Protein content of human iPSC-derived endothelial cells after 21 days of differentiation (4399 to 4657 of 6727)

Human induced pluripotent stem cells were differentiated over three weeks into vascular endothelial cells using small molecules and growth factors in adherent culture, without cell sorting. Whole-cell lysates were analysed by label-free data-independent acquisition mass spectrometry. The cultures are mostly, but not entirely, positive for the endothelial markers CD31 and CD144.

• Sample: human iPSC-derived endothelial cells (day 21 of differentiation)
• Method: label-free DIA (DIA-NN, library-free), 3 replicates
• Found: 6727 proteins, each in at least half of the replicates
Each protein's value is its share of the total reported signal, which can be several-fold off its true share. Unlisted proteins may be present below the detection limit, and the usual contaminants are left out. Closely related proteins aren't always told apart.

• DPP4 – Dipeptidyl peptidase 4 [P27487]  11 ppm
• NGLY1 – Peptide-N(4)-(N-acetyl-beta-glucosaminyl)asparagine amidase [Q96IV0]  11 ppm
• ROBO2/ROBO1 – Roundabout homolog 2 [Q9HCK4]  11 ppm
• UBE2E3 – Ubiquitin-conjugating enzyme E2 E3 [Q969T4]  11 ppm
• MEX3A – RNA-binding protein MEX3A [A1L020]  11 ppm
• PIP4P2 – Type 2 phosphatidylinositol 4,5-bisphosphate 4-phosphatase [Q8N4L2]  11 ppm
• TRADD – Tumor necrosis factor receptor type 1-associated DEATH domain protein [Q15628]  11 ppm
• MTM1 – Myotubularin [Q13496]  11 ppm
• TMEM184C – Transmembrane protein 184C [Q9NVA4]  11 ppm
• THEM4 – Acyl-coenzyme A thioesterase THEM4 [Q5T1C6]  11 ppm
• SIPA1L3 – Signal-induced proliferation-associated 1-like protein 3 [O60292]  11 ppm
• YY1/ZFP42 – Transcriptional repressor protein YY1 [P25490]  11 ppm
• TRIP6 – Thyroid receptor-interacting protein 6 [Q15654]  11 ppm
• POLR3E – DNA-directed RNA polymerase III subunit RPC5 [Q9NVU0]  11 ppm
• RABEP1 – Rab GTPase-binding effector protein 1 [Q15276]  11 ppm
• CLDN1 – Claudin-1 [O95832]  11 ppm
• FCHO2 – F-BAR domain only protein 2 [Q0JRZ9]  11 ppm
• IRAK4 – Interleukin-1 receptor-associated kinase 4 [Q9NWZ3]  11 ppm
• SHROOM4 – Protein Shroom4 [Q9ULL8]  11 ppm
• ATR – Serine/threonine-protein kinase ATR [Q13535]  11 ppm
• DIPK2A – Divergent protein kinase domain 2A [Q8NDZ4]  11 ppm
• CAPN7 – Calpain-7 [Q9Y6W3]  11 ppm
• RUNX1 – Runt-related transcription factor 1 [Q01196]  11 ppm
• SLC25A26 – Mitochondrial S-adenosylmethionine carrier protein [Q70HW3]  11 ppm
• DDX10 – Probable ATP-dependent RNA helicase DDX10 [Q13206]  11 ppm
• NGFR – Tumor necrosis factor receptor superfamily member 16 [P08138]  11 ppm
• SEC14L1 – SEC14-like protein 1 [Q92503]  11 ppm
• STOML1 – Stomatin-like protein 1 [Q9UBI4]  11 ppm
• EPS15 – Epidermal growth factor receptor substrate 15 [P42566]  11 ppm
• KEAP1 – Kelch-like ECH-associated protein 1 [Q14145]  11 ppm
• ENPP4 – Bis(5'-adenosyl)-triphosphatase ENPP4 [Q9Y6X5]  11 ppm
• ASPSCR1 – Tether containing UBX domain for GLUT4 [Q9BZE9]  11 ppm
• NUP42 – Nucleoporin NUP42 [O15504]  11 ppm
• MOCS3 – Adenylyltransferase and sulfurtransferase MOCS3 [O95396]  11 ppm
• UBL5 – Ubiquitin-like protein 5 [Q9BZL1]  11 ppm
• APPL2 – DCC-interacting protein 13-beta [Q8NEU8]  11 ppm
• IGFBP2 – Insulin-like growth factor-binding protein 2 [P18065]  11 ppm
• SAFB2 – Scaffold attachment factor B2 [Q14151]  11 ppm
• PIK3CA – Phosphatidylinositol 4,5-bisphosphate 3-kinase catalytic subunit alpha isoform [P42336]  11 ppm
• RABGAP1L – Rab GTPase-activating protein 1-like [Q5R372]  11 ppm
• MTA3 – Metastasis-associated protein MTA3 [Q9BTC8]  11 ppm
• MINK1 – Misshapen-like kinase 1 [Q8N4C8]  11 ppm
• KIN – DNA/RNA-binding protein KIN17 [O60870]  11 ppm
• PPP1R13L – RelA-associated inhibitor [Q8WUF5]  11 ppm
• FAM120C – Constitutive coactivator of PPAR-gamma-like protein 2 [Q9NX05]  11 ppm
• NDN – Necdin [Q99608]  11 ppm
• ERG28 – Ergosterol biosynthetic protein 28 homolog [Q9UKR5]  11 ppm
• SMTN – Smoothelin [P53814]  11 ppm
• TASOR2 – Protein TASOR 2 [Q5VWN6]  11 ppm
• TTC5 – Tetratricopeptide repeat protein 5 [Q8N0Z6]  11 ppm
• MAN1C1 – Mannosyl-oligosaccharide 1,2-alpha-mannosidase IC [Q9NR34]  11 ppm
• NFKB2 – Nuclear factor NF-kappa-B p100 subunit [Q00653]  11 ppm
• PPP3CC – Serine/threonine-protein phosphatase 2B catalytic subunit gamma isoform [P48454]  11 ppm
• MLF2 – Myeloid leukemia factor 2 [Q15773]  11 ppm
• TRAPPC3 – Trafficking protein particle complex subunit 3 [O43617]  11 ppm
• KIRREL1 – Kin of IRRE-like protein 1 [Q96J84]  11 ppm
• RPUSD2 – Pseudouridylate synthase RPUSD2 [Q8IZ73]  11 ppm
• SSH1 – Protein phosphatase Slingshot homolog 1 [Q8WYL5]  11 ppm
• LRIG1 – Leucine-rich repeats and immunoglobulin-like domains protein 1 [Q96JA1]  11 ppm
• PDCL – Phosducin-like protein [Q13371]  11 ppm
• INTS8 – Integrator complex subunit 8 [Q75QN2]  11 ppm
• ITPR3 – Inositol 1,4,5-trisphosphate-gated calcium channel ITPR3 [Q14573]  11 ppm
• ROR1 – Inactive tyrosine-protein kinase transmembrane receptor ROR1 [Q01973]  11 ppm
• CLCN5 – H(+)/Cl(-) exchange transporter 5 [P51795]  11 ppm
• GPALPP1 – GPALPP motifs-containing protein 1 [Q8IXQ4]  11 ppm
• CASP8 – Caspase-8 [Q14790]  11 ppm
• LRBA – Lipopolysaccharide-responsive and beige-like anchor protein [P50851]  11 ppm
• ARHGAP35 – Rho GTPase-activating protein 35 [Q9NRY4]  11 ppm
• PAK4 – Serine/threonine-protein kinase PAK 4 [O96013]  11 ppm
• SLC37A4 – Glucose-6-phosphate exchanger SLC37A4 [O43826]  11 ppm
• MRPS18A – Large ribosomal subunit protein mL66 [Q9NVS2]  11 ppm
• METTL13 – eEF1A lysine and N-terminal methyltransferase [Q8N6R0]  11 ppm
• LENG8 – Leukocyte receptor cluster member 8 [Q96PV6]  11 ppm
• LIPG – Endothelial lipase [Q9Y5X9]  11 ppm
• DNMT3B – DNA (cytosine-5)-methyltransferase 3B [Q9UBC3]  11 ppm
• MRPS18C – Small ribosomal subunit protein bS18m [Q9Y3D5]  11 ppm
• NEK6 – Serine/threonine-protein kinase Nek6 [Q9HC98]  11 ppm
• KRI1 – Protein KRI1 homolog [Q8N9T8]  11 ppm
• PPP2R5A – Serine/threonine-protein phosphatase 2A 56 kDa regulatory subunit alpha isoform [Q15172]  11 ppm
• FGD4 – FYVE, RhoGEF and PH domain-containing protein 4 [Q96M96]  11 ppm
• UNC5B – Netrin receptor UNC5B [Q8IZJ1]  11 ppm
• KIAA1671 – Uncharacterized protein KIAA1671 [Q9BY89]  11 ppm
• MRPL30 – Large ribosomal subunit protein uL30m [Q8TCC3]  11 ppm
• PEA15 – Astrocytic phosphoprotein PEA-15 [Q15121]  11 ppm
• TRAM2 – Translocating chain-associated membrane protein 2 [Q15035]  11 ppm
• MPPE1 – Metallophosphoesterase 1 [Q53F39]  11 ppm
• MED12 – Mediator of RNA polymerase II transcription subunit 12 [Q93074]  11 ppm
• CCS – Copper chaperone for superoxide dismutase [O14618]  11 ppm
• APAF1 – Apoptotic protease-activating factor 1 [O14727]  11 ppm
• OSBPL1A – Oxysterol-binding protein-related protein 1 [Q9BXW6]  10 ppm
• MVK – Mevalonate kinase [Q03426]  10 ppm
• ZDHHC3 – Palmitoyltransferase ZDHHC3 [Q9NYG2]  10 ppm
• NDUFAF3 – NADH dehydrogenase [ubiquinone] 1 alpha subcomplex assembly factor 3 [Q9BU61]  10 ppm
• SRR – Serine racemase [Q9GZT4]  10 ppm
• MECOM – Histone-lysine N-methyltransferase MECOM [Q03112]  10 ppm
• TUSC3 – Dolichyl-diphosphooligosaccharide--protein glycosyltransferase subunit TUSC3 [Q13454]  10 ppm
• EBAG9 – Receptor-binding cancer antigen expressed on SiSo cells [O00559]  10 ppm
• SAMD4B – Protein Smaug homolog 2 [Q5PRF9]  10 ppm
• PARVB – Beta-parvin [Q9HBI1]  10 ppm
• FAM3A – Protein FAM3A [P98173]  10 ppm
• PMS2 – Mismatch repair endonuclease PMS2 [P54278]  10 ppm
• PLAU – Urokinase-type plasminogen activator [P00749]  10 ppm
• MUL1 – Mitochondrial ubiquitin ligase activator of NFKB 1 [Q969V5]  10 ppm
• PMM1 – Phosphomannomutase 1 [Q92871]  10 ppm
• CCDC127 – Coiled-coil domain-containing protein 127 [Q96BQ5]  10 ppm
• NFYC – Nuclear transcription factor Y subunit gamma [Q13952]  10 ppm
• LSM6 – U6 snRNA-associated Sm-like protein LSm6 [P62312]  10 ppm
• STK17B – Serine/threonine-protein kinase 17B [O94768]  10 ppm
• TEP1 – Telomerase protein component 1 [Q99973]  10 ppm
• DNAJB12 – DnaJ homolog subfamily B member 12 [Q9NXW2]  10 ppm
• EFR3A – Protein EFR3 homolog A [Q14156]  10 ppm
• STAG2 – Cohesin subunit SA-2 [Q8N3U4]  10 ppm
• POLR3A – DNA-directed RNA polymerase III subunit RPC1 [O14802]  10 ppm
• EPB41L3 – Band 4.1-like protein 3 [Q9Y2J2]  10 ppm
• SDF4 – 45 kDa calcium-binding protein [Q9BRK5]  10 ppm
• RETREG2 – Reticulophagy regulator 2 [Q8NC44]  10 ppm
• BCL7C – B-cell CLL/lymphoma 7 protein family member C [Q8WUZ0]  10 ppm
• MTARC2 – Mitochondrial amidoxime reducing component 2 [Q969Z3]  10 ppm
• TECPR1 – Tectonin beta-propeller repeat-containing protein 1 [Q7Z6L1]  10 ppm
• DHX35 – Probable ATP-dependent RNA helicase DHX35 [Q9H5Z1]  10 ppm
• NFATC1 – Nuclear factor of activated T-cells, cytoplasmic 1 [O95644]  10 ppm
• IDO1 – Indoleamine 2,3-dioxygenase 1 [P14902]  10 ppm
• CLASRP – CLK4-associating serine/arginine rich protein [Q8N2M8]  10 ppm
• MRRF – Ribosome-recycling factor, mitochondrial [Q96E11]  10 ppm
• C2CD2L – Phospholipid transfer protein C2CD2L [O14523]  10 ppm
• MARCHF6 – E3 ubiquitin-protein ligase MARCHF6 [O60337]  10 ppm
• MSANTD2 – Myb/SANT-like DNA-binding domain-containing protein 2 [Q6P1R3]  10 ppm
• GPCPD1 – Glycerophosphocholine phosphodiesterase GPCPD1 [Q9NPB8]  10 ppm
• PLEKHA8 – Pleckstrin homology domain-containing family A member 8 [Q96JA3]  10 ppm
• GMDS – GDP-mannose 4,6 dehydratase [O60547]  10 ppm
• TRMU – Mitochondrial tRNA-specific 2-thiouridylase 1 [O75648]  10 ppm
• SAMD8 – Sphingomyelin synthase-related protein 1 [Q96LT4]  10 ppm
• HLA-E – HLA class I histocompatibility antigen, alpha chain E [P13747]  10 ppm
• FBXO30 – F-box only protein 30 [Q8TB52]  10 ppm
• DIP2B – Disco-interacting protein 2 homolog B [Q9P265]  10 ppm
• TCEAL4 – Transcription elongation factor A protein-like 4 [Q96EI5]  10 ppm
• MORC3 – MORC family CW-type zinc finger protein 3 [Q14149]  10 ppm
• TARBP2 – RISC-loading complex subunit TARBP2 [Q15633]  10 ppm
• WIZ – Protein Wiz [O95785]  10 ppm
• COA7 – Cytochrome c oxidase assembly factor 7 [Q96BR5]  10 ppm
• NIPBL – Nipped-B-like protein [Q6KC79]  10 ppm
• ATM – Serine-protein kinase ATM [Q13315]  10 ppm
• NCBP2AS2 – Protein NCBP2AS2 [Q69YL0]  10 ppm
• FAM117B – Protein FAM117B [Q6P1L5]  10 ppm
• UCKL1 – Uridine-cytidine kinase-like 1 [Q9NWZ5]  10 ppm
• UTP25 – U3 small nucleolar RNA-associated protein 25 homolog [Q68CQ4]  10 ppm
• SMAD2 – Mothers against decapentaplegic homolog 2 [Q15796]  10 ppm
• EHMT2 – Histone-lysine N-methyltransferase EHMT2 [Q96KQ7]  10 ppm
• TLL2 – Tolloid-like protein 2 [Q9Y6L7]  10 ppm
• ENTPD5 – Nucleoside diphosphate phosphatase ENTPD5 [O75356]  10 ppm
• POLR1D – DNA-directed RNA polymerases I and III subunit RPAC2 [P0DPB6]  10 ppm
• ATG16L1 – Autophagy-related protein 16-1 [Q676U5]  10 ppm
• DUSP12 – Dual specificity protein phosphatase 12 [Q9UNI6]  10 ppm
• TNS2 – Tensin-2 [Q63HR2]  10 ppm
• SMARCD2 – SWI/SNF-related matrix-associated actin-dependent regulator of chromatin subfamily D member 2 [Q92925]  10 ppm
• DKK3 – Dickkopf-related protein 3 [Q9UBP4]  10 ppm
• FRMD4B – FERM domain-containing protein 4B [Q9Y2L6]  10 ppm
• HERC2 – E3 ubiquitin-protein ligase HERC2 [O95714]  10 ppm
• PIP4K2C – Phosphatidylinositol 5-phosphate 4-kinase type-2 gamma [Q8TBX8]  10 ppm
• MGRN1 – E3 ubiquitin-protein ligase MGRN1 [O60291]  10 ppm
• UPF3B – Regulator of nonsense transcripts 3B [Q9BZI7]  10 ppm
• CRABP2 – Cellular retinoic acid-binding protein 2 [P29373]  10 ppm
• IBA57 – Iron-sulfur cluster assembly factor IBA57, mitochondrial [Q5T440]  10 ppm
• USP4 – Ubiquitin carboxyl-terminal hydrolase 4 [Q13107]  10 ppm
• SUGP1 – SURP and G-patch domain-containing protein 1 [Q8IWZ8]  10 ppm
• ST3GAL1 – CMP-N-acetylneuraminate-beta-galactosamide-alpha-2,3-sialyltransferase 1 [Q11201]  10 ppm
• SARDH – Sarcosine dehydrogenase, mitochondrial [Q9UL12]  10 ppm
• RASAL2 – Ras GTPase-activating protein nGAP [Q9UJF2]  10 ppm
• ARHGEF15 – Rho guanine nucleotide exchange factor 15 [O94989]  10 ppm
• MARK2 – Serine/threonine-protein kinase MARK2 [Q7KZI7]  10 ppm
• ABCA3 – Phospholipid-transporting ATPase ABCA3 [Q99758]  10 ppm
• RIN2 – Ras and Rab interactor 2 [Q8WYP3]  10 ppm
• ICMT – Protein-S-isoprenylcysteine O-methyltransferase [O60725]  10 ppm
• TMA16 – Translation machinery-associated protein 16 [Q96EY4]  10 ppm
• RICTOR – Rapamycin-insensitive companion of mTOR [Q6R327]  10 ppm
• TRPM4 – Transient receptor potential cation channel subfamily M member 4 [Q8TD43]  10 ppm
• EXTL3 – Exostosin-like 3 [O43909]  10 ppm
• KCTD10 – BTB/POZ domain-containing adapter for CUL3-mediated RhoA degradation protein 3 [Q9H3F6]  9.9 ppm
• KHNYN – Protein KHNYN [O15037]  9.9 ppm
• SHFL – Shiftless antiviral inhibitor of ribosomal frameshifting protein [Q9NUL5]  9.9 ppm
• RIOK1 – Serine/threonine-protein kinase RIO1 [Q9BRS2]  9.9 ppm
• PACC1 – Proton-activated chloride channel [Q9H813]  9.9 ppm
• PARP14 – Protein mono-ADP-ribosyltransferase PARP14 [Q460N5]  9.9 ppm
• GSTCD – Glutathione S-transferase C-terminal domain-containing protein [Q8NEC7]  9.9 ppm
• MTR – Methionine synthase [Q99707]  9.9 ppm
• GTF2H1 – General transcription factor IIH subunit 1 [P32780]  9.9 ppm
• DCLK1 – Serine/threonine-protein kinase DCLK1 [O15075]  9.9 ppm
• RPP25L – Ribonuclease P protein subunit p25-like protein [Q8N5L8]  9.9 ppm
• OMA1 – Metalloendopeptidase OMA1, mitochondrial [Q96E52]  9.9 ppm
• ARHGEF40 – Rho guanine nucleotide exchange factor 40 [Q8TER5]  9.9 ppm
• KATNAL1 – Katanin p60 ATPase-containing subunit A-like 1 [Q9BW62]  9.9 ppm
• NEPRO – Nucleolus and neural progenitor protein [Q6NW34]  9.8 ppm
• TLN2 – Talin-2 [Q9Y4G6]  9.8 ppm
• DCUN1D1 – DCN1-like protein 1 [Q96GG9]  9.8 ppm
• ANTXR1 – Anthrax toxin receptor 1 [Q9H6X2]  9.8 ppm
• SHPRH – E3 ubiquitin-protein ligase SHPRH [Q149N8]  9.8 ppm
• HEATR6 – HEAT repeat-containing protein 6 [Q6AI08]  9.8 ppm
• MED19 – Mediator of RNA polymerase II transcription subunit 19 [A0JLT2]  9.8 ppm
• EPHA8/EPHA5/EPHB4 – Ephrin type-A receptor 8 [P29322]  9.8 ppm
• PARP2 – Poly [ADP-ribose] polymerase 2 [Q9UGN5]  9.8 ppm
• LRCH3 – DISP complex protein LRCH3 [Q96II8]  9.8 ppm
• GTPBP6 – Putative GTP-binding protein 6 [O43824]  9.8 ppm
• MIDEAS – Mitotic deacetylase-associated SANT domain protein [Q6PJG2]  9.8 ppm
• RILPL1 – RILP-like protein 1 [Q5EBL4]  9.8 ppm
• PXK – PX domain-containing protein kinase-like protein [Q7Z7A4]  9.8 ppm
• ATP6V0D2 – V-type proton ATPase subunit d 2 [Q8N8Y2]  9.8 ppm
• SLMAP – Sarcolemmal membrane-associated protein [Q14BN4]  9.7 ppm
• NOM1 – Nucleolar MIF4G domain-containing protein 1 [Q5C9Z4]  9.7 ppm
• PCNP – PEST proteolytic signal-containing nuclear protein [Q8WW12]  9.7 ppm
• DDX59 – Probable ATP-dependent RNA helicase DDX59 [Q5T1V6]  9.7 ppm
• S100A7L2 – Protein S100-A7-like 2 [Q5SY68]  9.7 ppm
• PHF6 – PHD finger protein 6 [Q8IWS0]  9.7 ppm
• ABCB10 – ATP-binding cassette sub-family B member 10, mitochondrial [Q9NRK6]  9.7 ppm
• MMAA – Methylmalonic aciduria type A protein, mitochondrial [Q8IVH4]  9.7 ppm
• SCAF1 – Splicing factor, arginine/serine-rich 19 [Q9H7N4]  9.6 ppm
• DTX3L – E3 ubiquitin-protein ligase DTX3L [Q8TDB6]  9.6 ppm
• L3MBTL3 – Lethal(3)malignant brain tumor-like protein 3 [Q96JM7]  9.6 ppm
• THADA – tRNA (32-2'-O)-methyltransferase regulator THADA [Q6YHU6]  9.6 ppm
• SMC5 – Structural maintenance of chromosomes protein 5 [Q8IY18]  9.6 ppm
• SLC25A16 – Solute carrier family 25 member 16 [P16260]  9.6 ppm
• IGFBP4 – Insulin-like growth factor-binding protein 4 [P22692]  9.6 ppm
• HMOX1 – Heme oxygenase 1 [P09601]  9.6 ppm
• VANGL1 – Vang-like protein 1 [Q8TAA9]  9.6 ppm
• GALM – Galactose mutarotase [Q96C23]  9.6 ppm
• UBR1 – E3 ubiquitin-protein ligase UBR1 [Q8IWV7]  9.6 ppm
• TYMS – Thymidylate synthase [P04818]  9.6 ppm
• NCAPD2 – Condensin complex subunit 1 [Q15021]  9.6 ppm
• TDRKH – Tudor and KH domain-containing protein [Q9Y2W6]  9.6 ppm
• SLAIN2 – SLAIN motif-containing protein 2 [Q9P270]  9.6 ppm
• NOMO2 – BOS complex subunit NOMO2 [Q5JPE7]  9.6 ppm
• CORO2A – Coronin-2A [Q92828]  9.5 ppm
• EVI5 – Ecotropic viral integration site 5 protein homolog [O60447]  9.5 ppm
• SDSL – Serine dehydratase-like [Q96GA7]  9.5 ppm
• ANAPC5 – Anaphase-promoting complex subunit 5 [Q9UJX4]  9.5 ppm
• MLH1 – DNA mismatch repair protein Mlh1 [P40692]  9.5 ppm
• TMEM120B – Transmembrane protein 120B [A0PK00]  9.5 ppm
• ATP2B1 – Plasma membrane calcium-transporting ATPase 1 [P20020]  9.5 ppm
• NSMCE1 – Non-structural maintenance of chromosomes element 1 homolog [Q8WV22]  9.5 ppm
• C6orf132 – Uncharacterized protein C6orf132 [Q5T0Z8]  9.4 ppm
• ADAMTS2 – A disintegrin and metalloproteinase with thrombospondin motifs 2 [O95450]  9.4 ppm
• ENC1 – Ectoderm-neural cortex protein 1 [O14682]  9.4 ppm
• AP3S2 – AP-3 complex subunit sigma-2 [P59780]  9.4 ppm
• PACSIN3 – Protein kinase C and casein kinase substrate in neurons protein 3 [Q9UKS6]  9.4 ppm
• WDR24 – GATOR2 complex protein WDR24 [Q96S15]  9.4 ppm
• CCDC154 – Coiled-coil domain-containing protein 154 [A6NI56]  9.4 ppm
• POLD1 – DNA polymerase delta catalytic subunit [P28340]  9.4 ppm
• AURKA – Aurora kinase A [O14965]  9.4 ppm
• IDS – Iduronate 2-sulfatase [P22304]  9.4 ppm
• KIF13B – Kinesin-like protein KIF13B [Q9NQT8]  9.4 ppm
• C3orf38 – Uncharacterized protein C3orf38 [Q5JPI3]  9.4 ppm
• RBM7 – RNA-binding protein 7 [Q9Y580]  9.4 ppm
• NQO2 – Ribosyldihydronicotinamide dehydrogenase [quinone] [P16083]  9.4 ppm
• TAF6 – Transcription initiation factor TFIID subunit 6 [P49848]  9.4 ppm
• SMC4 – Structural maintenance of chromosomes protein 4 [Q9NTJ3]  9.4 ppm
• OSBPL10 – Oxysterol-binding protein-related protein 10 [Q9BXB5]  9.4 ppm
• DDX49 – Probable ATP-dependent RNA helicase DDX49 [Q9Y6V7]  9.3 ppm
• ISG20L2 – Interferon-stimulated 20 kDa exonuclease-like 2 [Q9H9L3]  9.3 ppm
• PPM1E – Protein phosphatase 1E [Q8WY54]  9.3 ppm
• ZRANB2 – Zinc finger Ran-binding domain-containing protein 2 [O95218]  9.3 ppm